## TXNL1, Thioredoxin like 1, Equus caballus

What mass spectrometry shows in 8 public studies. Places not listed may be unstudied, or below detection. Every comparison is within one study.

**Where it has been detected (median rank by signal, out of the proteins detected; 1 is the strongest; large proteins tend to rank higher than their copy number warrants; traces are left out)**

- myofibroblasts | #350 of 3200 (1 study)
- articular cartilage | #800 of 3000 (1 study)
- synovial fluid | #440 of 670 (1 study)
- right atrium | #1200 of 3900 (2 studies, 1100 to 1400)
- right ventricle | #1400 of 4600 (1 study)
- left ventricle | #1300 of 3600 (2 studies, 1100 to 1400)
- endometrium | #960 of 2000 (1 study)
- left atrium | #1200 of 3100 (3 studies, 760 to 1500)
- superficial digital flexor tendon | #1700 of 4600 (1 study)
- common digital extensor tendon | #1600 of 3800 (1 study)
- deep digital flexor tendon | #1800 of 3900 (1 study)